# Rattus norvegicus Small ribosomal subunit protein uS10 (Rps20) [P60868]

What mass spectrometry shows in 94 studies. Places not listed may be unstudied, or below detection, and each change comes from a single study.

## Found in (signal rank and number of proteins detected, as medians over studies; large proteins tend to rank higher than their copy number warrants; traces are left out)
  cultured neuronal cells | #100 of 6300 (1 study)
  submandibular gland | #120 of 4700 (1 study)
  spleen | #99 of 2600 (1 study)
  INS-1 cells | #160 of 5000 (1 study)
  atrial cardiomyocytes | #220 of 4400 (1 study)
  lung | #250 of 5100 (3 studies, 240 to 330)
  testis | #230 of 3000 (4 studies, 200 to 390)
  prostate | #260 of 3900 (1 study)
  bone marrow mesenchymal stromal cells | #370 of 7300 (1 study)
  cardiomyocytes | #310 of 3500 (4 studies, 120 to 1300)
  skeletal muscle | #280 of 2600 (2 studies, 270 to 300)
  PC12 cells | #350 of 3600 (3 studies, 330 to 500)
  kidney | #330 of 2900 (5 studies, 280 to 440)
  blood | #260 of 1400 (1 study)
  tendon | #120 of 220 (1 study)
  oligodendrocyte precursor cells | #460 of 3400 (1 study)
  primary hepatocytes | #380 of 2200 (1 study)
  spinal cord | #580 of 4900 (3 studies, 260 to 1100)
  cortical neurons | #570 of 4700 (1 study)
  cardiac fibroblasts | #440 of 2800 (1 study)
  NR8383 cells | #320 of 1300 (1 study)
  astrocytes | #420 of 2200 (2 studies)
  liver | #500 of 2900 (10 studies, middle half 300 to 650)
  INS-1E cells | #820 of 6300 (2 studies, 640 to 990)
  heart ventricle | #490 of 2100 (1 study)
  brain | #590 of 3000 (8 studies, middle half 530 to 890)
  C6 cells | #360 of 1100 (2 studies, 280 to 450)
  INS-1 832/13 cells | #660 of 3200 (1 study)
  periodontal ligament | #310 of 600 (1 study)
  muscle | #490 of 1400 (1 study)
  heart | #730 of 3000 (12 studies, middle half 490 to 1000)
  cochlea | #630 of 2000 (1 study)
  right ventricle | #450 of 1000 (1 study)
  colon | #620 of 1800 (1 study)
  frontal cortex | #1100 of 5800 (2 studies, 400 to 1800)
  ovary | #730 of 2400 (1 study)
  medial amygdala | #1000 of 4500 (1 study)
  biotube graft | #610 of 1600 (1 study)
  tibialis anterior muscle | #420 of 640 (1 study)
  bronchoalveolar lavage fluid | #600 of 1100 (1 study)
  heart left ventricle | #1100 of 3300 (4 studies, 700 to 1700)
  trigeminal ganglion | #1400 of 4800 (1 study)
  ependymal cells | #680 of 1100 (1 study)
  medial prefrontal cortex | #1400 of 4500 (1 study)
  neocortex | #1300 of 3300 (1 study)
  hippocampus | #1500 of 4600 (8 studies, middle half 1000 to 1900)
  nucleus accumbens | #1900 of 5900 (2 studies, 900 to 2800)
  spinal dorsal horn | #1100 of 1700 (1 study)
  cerebellum molecular layer | #2200 of 5100 (1 study)
  cardiomyocyte-neuron co-culture | #1600 of 2500 (1 study)
  cerebellar white matter | #2300 of 4900 (1 study)
  neurointermediate lobe of pituitary | #4200 of 7400 (2 studies, 3100 to 5300)

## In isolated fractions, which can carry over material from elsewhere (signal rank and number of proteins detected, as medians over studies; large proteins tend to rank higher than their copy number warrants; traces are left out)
  brain, synaptic vesicles | #220 of 3200 (1 study)
  cultured neuronal cells, culture medium | #260 of 2900 (1 study)
  spermatids, manchette | #210 of 1700 (1 study)
  PC12 cells, culture medium | #290 of 1600 (2 studies, 220 to 360)
  liver, microsomes | #580 of 5400 (1 study)
  INS-1E cells, nucleus | #840 of 9300 (1 study)
  INS-1E cells, membranes | #1300 of 9300 (1 study)
  striatum, membranes | #640 of 2400 (1 study)
  INS-1E cells, cytoplasm | #1800 of 6800 (1 study)

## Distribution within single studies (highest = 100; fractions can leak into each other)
  liver 100, spleen 77, skeletal muscle 45, kidney 43, down to brain 22
  liver 100, testis 62, kidney 58, brain 35
  fractions of INS-1E cells: nucleus 100, whole 64, membranes 41, cytoplasm 28

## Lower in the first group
  collagenase (24 h) vs untreated [precision-cut liver slices from adult Wistar rats cultured ex vivo]: 1.6x (n=3)
  VAMP7 knockout vs wild type [secreted proteins in the culture medium of rat PC12 cells]: 3.9x (n=3)

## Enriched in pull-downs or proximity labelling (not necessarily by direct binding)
  Lys63-ubiquitin pull-down vs control pull-down [pull-downs from primary rat cortical neuron cultures]: 9.4x (n=3)
  Tent5a wild-type pull-down vs uninduced control pull-down [anti-HA pull-downs from rat INS-1E cells]: 2.5x (n=4)
  catalytically inactive Tent5a M1 pull-down vs uninduced control pull-down [anti-HA pull-downs from rat INS-1E cells]: 3x (n=4)

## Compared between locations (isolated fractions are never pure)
  brain vs liver [Rattus norvegicus]: 2.8x lower (n=3)
  defect callus with scaffold vs contralateral bone, diabetic rats, 21 days [femoral bone tissue of rats]: 1.4x higher (n=4)
  cytoplasm vs total lysate [Rattus norvegicus INS-1E cells]: 2.9x lower (n=3)
  membrane fraction vs total lysate [Rattus norvegicus INS-1E cells]: 1.7x lower (n=3)
  kidney vs liver [Rattus norvegicus]: 1.7x lower (n=3)
  liver vs brain [Rattus norvegicus]: 4.2x higher (n=8, technical repeats)
  skeletal muscle vs liver, both fresh frozen [Rattus norvegicus]: 3x lower (n=4)
  testis vs liver, both fresh frozen [Rattus norvegicus]: 1.9x lower (n=4)